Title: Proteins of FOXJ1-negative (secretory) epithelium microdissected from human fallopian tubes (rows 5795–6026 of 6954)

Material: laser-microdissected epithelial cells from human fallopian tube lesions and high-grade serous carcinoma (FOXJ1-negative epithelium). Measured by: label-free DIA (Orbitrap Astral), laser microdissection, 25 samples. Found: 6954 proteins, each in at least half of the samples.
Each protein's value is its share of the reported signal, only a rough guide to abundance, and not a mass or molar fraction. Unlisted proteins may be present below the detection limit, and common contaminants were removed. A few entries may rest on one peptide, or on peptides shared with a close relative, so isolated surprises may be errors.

KATNB1 (Katanin p80 WD40 repeat-containing subunit B1): 12 ppm, detected in 24 of 25; RERG (Ras-related and estrogen-regulated growth inhibitor): 12 ppm, detected in 23 of 25; EIF4EBP1 (Eukaryotic translation initiation factor 4E-binding protein 1): 12 ppm, detected in 17 of 25; ZNF592 (Zinc finger protein 592): 12 ppm, detected in 21 of 25; SETX (Probable helicase senataxin): 12 ppm, detected in 24 of 25; ELMO1 (Engulfment and cell motility protein 1): 12 ppm, detected in 21 of 25; NT5E (5'-nucleotidase): 12 ppm, detected in 20 of 25; TMEM223 (Transmembrane protein 223): 12 ppm, detected in 22 of 25; PCMTD1 (Protein-L-isoaspartate O-methyltransferase domain-containing protein 1): 12 ppm, detected in 22 of 25; RNLS (Renalase): 12 ppm, detected in 19 of 25; THBS1 (Thrombospondin-1): 12 ppm, detected in 19 of 25; AP5M1 (AP-5 complex subunit mu-1): 12 ppm, detected in 23 of 25; MRPL52 (Large ribosomal subunit protein mL52): 12 ppm, detected in 24 of 25; SCRN3 (Secernin-3): 12 ppm, detected in 24 of 25; RIPK3 (Receptor-interacting serine/threonine-protein kinase 3): 12 ppm, detected in 22 of 25; CNTRL (Centriolin): 12 ppm, detected in 23 of 25; CFAP65 (Cilia- and flagella-associated protein 65): 12 ppm, detected in 19 of 25; LUZP1 (Leucine zipper protein 1): 12 ppm, detected in 20 of 25.
E2F2 (Transcription factor E2F2): 12 ppm, detected in 17 of 25; PTPRS (Receptor-type tyrosine-protein phosphatase S): 12 ppm, detected in 22 of 25; PCGF2 (Polycomb group RING finger protein 2): 12 ppm, detected in 18 of 25; IGHV3-49 (Immunoglobulin heavy variable 3-49): 12 ppm, detected in 20 of 25; TBC1D13 (TBC1 domain family member 13): 12 ppm, detected in 24 of 25; CFH (Complement factor H): 12 ppm, detected in 22 of 25; APBB1IP (Amyloid beta A4 precursor protein-binding family B member 1-interacting protein): 12 ppm, detected in 23 of 25; CFAP184 (Cilia- and flagella-associated protein 184): 12 ppm, detected in 13 of 25; SDF4 (45 kDa calcium-binding protein): 12 ppm, detected in 24 of 25; CWC25 (Pre-mRNA-splicing factor CWC25 homolog): 12 ppm, detected in 23 of 25; PGGHG (Protein-glucosylgalactosylhydroxylysine glucosidase): 12 ppm, detected in 20 of 25; GNG12 (Guanine nucleotide-binding protein G(I)/G(S)/G(O) subunit gamma-12): 12 ppm, detected in 24 of 25; SMC4 (Structural maintenance of chromosomes protein 4): 12 ppm, detected in 19 of 25; MZT1 (Mitotic-spindle organizing protein 1): 12 ppm, detected in 18 of 25; CCDC78 (Coiled-coil domain-containing protein 78): 12 ppm, detected in 21 of 25; NAF1 (H/ACA ribonucleoprotein complex non-core subunit NAF1): 12 ppm, detected in 23 of 25; LIAT1 (Protein LIAT1): 12 ppm, detected in 19 of 25; POLR3C (DNA-directed RNA polymerase III subunit RPC3): 12 ppm, detected in 24 of 25.
MED27 (Mediator of RNA polymerase II transcription subunit 27): 12 ppm; TINAGL1 (Tubulointerstitial nephritis antigen-like): 12 ppm, detected in 22 of 25; KHDC4 (KH homology domain-containing protein 4): 12 ppm, detected in 23 of 25; MTNAP1 (Mitochondrial nucleoid-associated protein 1): 12 ppm, detected in 21 of 25; RSBN1L (Lysine-specific demethylase RSBN1L): 12 ppm, detected in 24 of 25; TMBIM1 (Protein lifeguard 3): 12 ppm, detected in 21 of 25; PPFIBP1 (Liprin-beta-1): 12 ppm, detected in 23 of 25; CD109 (CD109 antigen): 12 ppm, detected in 14 of 25; UBE2J2 (Ubiquitin-conjugating enzyme E2 J2): 12 ppm, detected in 20 of 25; MPC2 (Mitochondrial pyruvate carrier 2): 12 ppm, detected in 24 of 25; TUBB3 (Tubulin beta-3 chain): 12 ppm, detected in 14 of 25; MAP3K6 (Mitogen-activated protein kinase kinase kinase 6): 12 ppm, detected in 18 of 25; WDR90 (WD repeat-containing protein 90): 12 ppm, detected in 18 of 25; TRAPPC2/TRAPPC2B (Trafficking protein particle complex subunit 2): 12 ppm, detected in 20 of 25; RRP36 (Ribosomal RNA processing protein 36 homolog): 12 ppm, detected in 19 of 25; NPRL3 (GATOR1 complex protein NPRL3): 12 ppm, detected in 22 of 25; PTCD1 (Pentatricopeptide repeat-containing protein 1, mitochondrial): 12 ppm, detected in 20 of 25; KIAA1191 (Putative monooxygenase p33MONOX): 12 ppm, detected in 24 of 25.
SMG9 (Nonsense-mediated mRNA decay factor SMG9): 12 ppm, detected in 19 of 25; ABCD1 (ATP-binding cassette sub-family D member 1): 12 ppm, detected in 21 of 25; STX16 (Syntaxin-16): 12 ppm; MPHOSPH8 (M-phase phosphoprotein 8): 12 ppm, detected in 23 of 25; MEAK7 (MTOR-associated protein MEAK7): 12 ppm, detected in 22 of 25; PASK (PAS domain-containing serine/threonine-protein kinase): 12 ppm, detected in 21 of 25; UGGT2 (UDP-glucose:glycoprotein glucosyltransferase 2): 12 ppm, detected in 20 of 25; ARFGEF3 (Brefeldin A-inhibited guanine nucleotide-exchange protein 3): 12 ppm; WDR7 (WD repeat-containing protein 7): 12 ppm, detected in 24 of 25; ING3 (Inhibitor of growth protein 3): 12 ppm, detected in 16 of 25; LRP10 (Low-density lipoprotein receptor-related protein 10): 12 ppm, detected in 14 of 25; BTBD2 (BTB/POZ domain-containing protein 2): 12 ppm, detected in 20 of 25; TFB2M (Dimethyladenosine transferase 2, mitochondrial): 12 ppm, detected in 23 of 25; C14orf93 (Uncharacterized protein C14orf93): 12 ppm, detected in 17 of 25; TTC27 (Tetratricopeptide repeat protein 27): 12 ppm, detected in 24 of 25; SLC30A6 (Zinc transporter 6): 12 ppm, detected in 22 of 25; PACS2 (Phosphofurin acidic cluster sorting protein 2): 12 ppm, detected in 21 of 25; TOMM7 (Mitochondrial import receptor subunit TOM7 homolog): 12 ppm, detected in 24 of 25.
DUOX1 (Dual oxidase 1): 12 ppm, detected in 15 of 25; ZER1 (Protein zer-1 homolog): 12 ppm; FYN (Tyrosine-protein kinase Fyn): 12 ppm, detected in 19 of 25; CCNYL1 (Cyclin-Y-like protein 1): 12 ppm, detected in 21 of 25; YTHDF1 (YTH domain-containing family protein 1): 12 ppm, detected in 24 of 25; NMT2 (Glycylpeptide N-tetradecanoyltransferase 2): 12 ppm, detected in 19 of 25; SLC44A3 (Choline transporter-like protein 3): 12 ppm, detected in 22 of 25; KLHL13 (Kelch-like protein 13): 12 ppm, detected in 22 of 25; GPCPD1 (Glycerophosphocholine phosphodiesterase GPCPD1): 12 ppm, detected in 21 of 25; PAK1IP1 (p21-activated protein kinase-interacting protein 1): 12 ppm, detected in 19 of 25; WDR45B (WD repeat domain phosphoinositide-interacting protein 3): 12 ppm, detected in 21 of 25; RUFY2 (RUN and FYVE domain-containing protein 2): 12 ppm, detected in 24 of 25; THADA (tRNA (32-2'-O)-methyltransferase regulator THADA): 12 ppm; ZBTB8OS (Protein archease): 12 ppm, detected in 20 of 25; POLR2D (DNA-directed RNA polymerase II subunit RPB4): 12 ppm, detected in 15 of 25; C1orf43 (Protein C1orf43): 12 ppm, detected in 23 of 25; PALM2AKAP2 (PALM2-AKAP2 fusion protein): 12 ppm, detected in 21 of 25; KDM8 (Bifunctional peptidase and arginyl-hydroxylase JMJD5): 12 ppm, detected in 21 of 25.
SLC9A1 (Sodium/hydrogen exchanger 1): 11 ppm, detected in 20 of 25; DYNLT4 (Dynein light chain Tctex-type 4): 11 ppm, detected in 20 of 25; GNAI1 (Guanine nucleotide-binding protein G(i) subunit alpha-1): 11 ppm, detected in 19 of 25; RBBP9 (Serine hydrolase RBBP9): 11 ppm, detected in 22 of 25; TBP (TATA-box-binding protein): 11 ppm, detected in 23 of 25; STAB1 (Stabilin-1): 11 ppm, detected in 18 of 25; TRIM14 (Tripartite motif-containing protein 14): 11 ppm, detected in 23 of 25; PPP1R16A (Protein phosphatase 1 regulatory subunit 16A): 11 ppm, detected in 16 of 25; DRC7 (Dynein regulatory complex subunit 7): 11 ppm, detected in 18 of 25; COL4A6 (Collagen alpha-6(IV) chain): 11 ppm, detected in 16 of 25; NPC1 (NPC intracellular cholesterol transporter 1): 11 ppm, detected in 22 of 25; MISP3 (Uncharacterized protein MISP3): 11 ppm, detected in 22 of 25; FAM133B (Protein FAM133B): 11 ppm, detected in 17 of 25; REEP3 (Receptor expression-enhancing protein 3): 11 ppm, detected in 24 of 25; DNAAF19 (Dynein axonemal assembly factor 19): 11 ppm, detected in 22 of 25; DYNLT1 (Dynein light chain Tctex-type 1): 11 ppm, detected in 19 of 25; HBG1 (Hemoglobin subunit gamma-1): 11 ppm, detected in 18 of 25; CHST14 (Carbohydrate sulfotransferase 14): 11 ppm, detected in 19 of 25.
CLCN7 (H(+)/Cl(-) exchange transporter 7): 11 ppm, detected in 22 of 25; TADA1 (Transcriptional adapter 1): 11 ppm, detected in 21 of 25; BCL2L1 (Bcl-2-like protein 1): 11 ppm, detected in 23 of 25; ACTR5 (Actin-related protein 5): 11 ppm, detected in 22 of 25; MEF2D (Myocyte-specific enhancer factor 2D): 11 ppm, detected in 20 of 25; SCAI (Protein SCAI): 11 ppm, detected in 23 of 25; SNX33 (Sorting nexin-33): 11 ppm, detected in 15 of 25; CLDN7 (Claudin-7): 11 ppm, detected in 22 of 25; IQCE (IQ domain-containing protein E): 11 ppm, detected in 23 of 25; DEPDC5 (GATOR1 complex protein DEPDC5): 11 ppm, detected in 24 of 25; MLLT6 (Protein AF-17): 11 ppm, detected in 19 of 25; YJU2 (Splicing factor YJU2): 11 ppm, detected in 19 of 25; SYF2 (Pre-mRNA-splicing factor SYF2): 11 ppm, detected in 20 of 25; KDELR1 (ER lumen protein-retaining receptor 1): 11 ppm, detected in 21 of 25; MXRA7 (Matrix-remodeling-associated protein 7): 11 ppm, detected in 24 of 25; FCHSD1 (F-BAR and double SH3 domains protein 1): 11 ppm, detected in 18 of 25; PTDSS2 (Phosphatidylserine synthase 2): 11 ppm, detected in 14 of 25; TPBG (Trophoblast glycoprotein): 11 ppm, detected in 19 of 25.
M6PR (Cation-dependent mannose-6-phosphate receptor): 11 ppm, detected in 21 of 25; NFATC1 (Nuclear factor of activated T-cells, cytoplasmic 1): 11 ppm, detected in 23 of 25; CHCHD5 (Coiled-coil-helix-coiled-coil-helix domain-containing protein 5): 11 ppm; NHEJ1 (Non-homologous end-joining factor 1): 11 ppm, detected in 17 of 25; TDRD7 (Tudor domain-containing protein 7): 11 ppm, detected in 20 of 25; FBXL6 (F-box/LRR-repeat protein 6): 11 ppm, detected in 13 of 25; NIBAN1 (Protein Niban 1): 11 ppm, detected in 20 of 25; DNAJC30 (DnaJ homolog subfamily C member 30, mitochondrial): 11 ppm, detected in 19 of 25; WDTC1 (WD and tetratricopeptide repeats protein 1): 11 ppm, detected in 20 of 25; GEMIN6 (Gem-associated protein 6): 11 ppm, detected in 20 of 25; PI4K2B (Phosphatidylinositol 4-kinase type 2-beta): 11 ppm, detected in 21 of 25; QSOX2 (Sulfhydryl oxidase 2): 11 ppm, detected in 19 of 25; ZNF268 (Zinc finger protein 268): 11 ppm, detected in 17 of 25; THNSL2 (Threonine synthase-like 2): 11 ppm, detected in 18 of 25; DRC3 (Dynein regulatory complex subunit 3): 11 ppm, detected in 14 of 25; EMC10 (ER membrane protein complex subunit 10): 11 ppm, detected in 17 of 25; CTDSP1 (Carboxy-terminal domain RNA polymerase II polypeptide A small phosphatase 1): 11 ppm, detected in 20 of 25; FGFR1OP2 (FGFR1 oncogene partner 2): 11 ppm, detected in 23 of 25.
ARHGEF10L (Rho guanine nucleotide exchange factor 10-like protein): 11 ppm, detected in 19 of 25; STAT5B (Signal transducer and activator of transcription 5B): 11 ppm, detected in 21 of 25; ARHGAP21 (Rho GTPase-activating protein 21): 11 ppm, detected in 22 of 25; KMT2B (Histone-lysine N-methyltransferase 2B): 11 ppm, detected in 20 of 25; COMT (Catechol O-methyltransferase): 11 ppm, detected in 23 of 25; MAP2 (Microtubule-associated protein 2): 11 ppm, detected in 14 of 25; WWOX (WW domain-containing oxidoreductase): 11 ppm, detected in 21 of 25; WDR6 (tRNA (34-2'-O)-methyltransferase regulator WDR6): 11 ppm, detected in 21 of 25; NDUFA8 (NADH dehydrogenase [ubiquinone] 1 alpha subcomplex subunit 8): 11 ppm, detected in 21 of 25; ZC3HAV1L (Zinc finger CCCH-type antiviral protein 1-like): 11 ppm, detected in 13 of 25; GFOD1 (Glucose-fructose oxidoreductase domain-containing protein 1): 11 ppm, detected in 18 of 25; SDC1 (Syndecan-1): 11 ppm, detected in 17 of 25; SNX14 (Sorting nexin-14): 11 ppm, detected in 24 of 25; PIGN (GPI ethanolamine phosphate transferase 1): 11 ppm, detected in 19 of 25; EFCAB10 (EF-hand calcium-binding domain-containing protein 10): 11 ppm, detected in 16 of 25; ATP6V0A2 (V-type proton ATPase 116 kDa subunit a 2): 11 ppm, detected in 19 of 25; NPAS3 (Neuronal PAS domain-containing protein 3): 11 ppm, detected in 17 of 25; ACP3 (Prostatic acid phosphatase): 11 ppm, detected in 19 of 25.
EFNB1 (Ephrin-B1): 11 ppm, detected in 21 of 25; DNAJC1 (DnaJ homolog subfamily C member 1): 11 ppm, detected in 23 of 25; NMES1 (Normal mucosa of esophagus-specific gene 1 protein): 11 ppm, detected in 16 of 25; SMPD1 (Sphingomyelin phosphodiesterase): 11 ppm; LONRF2 (LON peptidase N-terminal domain and RING finger protein 2): 11 ppm, detected in 18 of 25; DGCR8 (Microprocessor complex subunit DGCR8): 11 ppm, detected in 24 of 25; C2CD2L (Phospholipid transfer protein C2CD2L): 11 ppm, detected in 24 of 25; MOSPD2 (Motile sperm domain-containing protein 2): 11 ppm, detected in 23 of 25; RPGR (X-linked retinitis pigmentosa GTPase regulator): 11 ppm, detected in 17 of 25; SCAMP1 (Secretory carrier-associated membrane protein 1): 11 ppm, detected in 24 of 25; RCE1 (CAAX prenyl protease 2): 11 ppm, detected in 19 of 25; PDCD2 (Programmed cell death protein 2): 11 ppm, detected in 23 of 25; ADPRH (ADP-ribosylhydrolase ARH1): 11 ppm, detected in 24 of 25; ASAP2 (Arf-GAP with SH3 domain, ANK repeat and PH domain-containing protein 2): 11 ppm; PDK3 ([Pyruvate dehydrogenase (acetyl-transferring)] kinase isozyme 3, mitochondrial): 11 ppm, detected in 21 of 25; TRIM29 (Tripartite motif-containing protein 29): 11 ppm, detected in 20 of 25; CIMIP5 (Ciliary microtubule inner protein 5): 11 ppm, detected in 19 of 25; GTF2H1 (General transcription factor IIH subunit 1): 11 ppm, detected in 20 of 25.
CASP4 (Caspase-4): 11 ppm, detected in 22 of 25; YKT6 (Synaptobrevin homolog YKT6): 11 ppm, detected in 24 of 25; MRGBP (MRG/MORF4L-binding protein): 11 ppm, detected in 14 of 25; C6orf47 (Uncharacterized protein C6orf47): 11 ppm, detected in 21 of 25; CA5B (Carbonic anhydrase 5B, mitochondrial): 11 ppm, detected in 17 of 25; LPIN3 (Phosphatidate phosphatase LPIN3): 11 ppm, detected in 21 of 25; RPP25 (Ribonuclease P protein subunit p25): 11 ppm, detected in 20 of 25; TLK1 (Serine/threonine-protein kinase tousled-like 1): 11 ppm, detected in 22 of 25; SERPINB7 (Serpin B7): 11 ppm, detected in 16 of 25; ANKRD45 (Ankyrin repeat domain-containing protein 45): 11 ppm, detected in 23 of 25; MARVELD3 (MARVEL domain-containing protein 3): 11 ppm, detected in 19 of 25; NBEAL2 (Neurobeachin-like protein 2): 11 ppm, detected in 21 of 25; IL1RAP (Interleukin-1 receptor accessory protein): 11 ppm, detected in 22 of 25; CFL2 (Cofilin-2): 11 ppm, detected in 20 of 25; EPN2 (Epsin-2): 11 ppm, detected in 19 of 25; KDM1B (Lysine-specific histone demethylase 2): 11 ppm, detected in 24 of 25; ARL2BP (ADP-ribosylation factor-like protein 2-binding protein): 11 ppm, detected in 20 of 25; BABAM2 (BRISC and BRCA1-A complex member 2): 11 ppm, detected in 20 of 25.
NDUFAF6 (NADH dehydrogenase (ubiquinone) complex I, assembly factor 6): 11 ppm, detected in 18 of 25; PLXNA1 (Plexin-A1): 11 ppm, detected in 22 of 25; NECTIN3 (Nectin-3): 11 ppm, detected in 19 of 25; IGHMBP2 (DNA-binding protein SMUBP-2): 11 ppm, detected in 19 of 25; PRKAR2B (cAMP-dependent protein kinase type II-beta regulatory subunit): 11 ppm, detected in 22 of 25; PAM (Peptidyl-glycine alpha-amidating monooxygenase): 11 ppm, detected in 18 of 25; TRAPPC6B (Trafficking protein particle complex subunit 6B): 11 ppm, detected in 24 of 25; AGAP1 (Arf-GAP with GTPase, ANK repeat and PH domain-containing protein 1): 11 ppm, detected in 22 of 25; FKBP10 (Peptidyl-prolyl cis-trans isomerase FKBP10): 11 ppm, detected in 19 of 25; NAALADL2 (Inactive N-acetylated-alpha-linked acidic dipeptidase-like protein 2): 11 ppm, detected in 18 of 25; HERC2 (E3 ubiquitin-protein ligase HERC2): 11 ppm, detected in 24 of 25; POLR3B (DNA-directed RNA polymerase III subunit RPC2): 11 ppm, detected in 22 of 25; LACTB (Serine beta-lactamase-like protein LACTB, mitochondrial): 11 ppm, detected in 20 of 25; ALG6 (Dolichyl pyrophosphate Man9GlcNAc2 alpha-1,3-glucosyltransferase): 11 ppm, detected in 19 of 25; LTBP4 (Latent-transforming growth factor beta-binding protein 4): 11 ppm, detected in 17 of 25; MAP4K5 (Mitogen-activated protein kinase kinase kinase kinase 5): 11 ppm, detected in 21 of 25; SIK3 (Serine/threonine-protein kinase SIK3): 11 ppm, detected in 23 of 25; SERAC1 (Protein SERAC1): 11 ppm, detected in 24 of 25.
CUEDC1 (CUE domain-containing protein 1): 11 ppm, detected in 23 of 25; EHBP1L1 (EH domain-binding protein 1-like protein 1): 11 ppm, detected in 24 of 25; DHRS13 (Dehydrogenase/reductase SDR family member 13): 11 ppm, detected in 20 of 25; HACE1 (E3 ubiquitin-protein ligase HACE1): 11 ppm, detected in 24 of 25; SMPD3 (Sphingomyelin phosphodiesterase 3): 11 ppm, detected in 13 of 25; DET1 (DET1 homolog): 11 ppm, detected in 22 of 25; ZBTB38 (Zinc finger and BTB domain-containing protein 38): 11 ppm, detected in 18 of 25; TBC1D10B (TBC1 domain family member 10B): 11 ppm, detected in 19 of 25; CIMIP2B (Ciliary microtubule inner protein 2B): 10 ppm, detected in 15 of 25; SIL1 (Nucleotide exchange factor SIL1): 10 ppm, detected in 20 of 25; SAXO4 (Stabilizer of axonemal microtubules 4): 10 ppm, detected in 15 of 25; COQ3 (Ubiquinone biosynthesis O-methyltransferase, mitochondrial): 10 ppm, detected in 16 of 25; SPINDOC (Spindlin interactor and repressor of chromatin-binding protein): 10 ppm, detected in 20 of 25; CSNK1E (Casein kinase I isoform epsilon): 10 ppm; ZFP91 (E3 ubiquitin-protein ligase ZFP91): 10 ppm; XPO6 (Exportin-6): 10 ppm, detected in 21 of 25.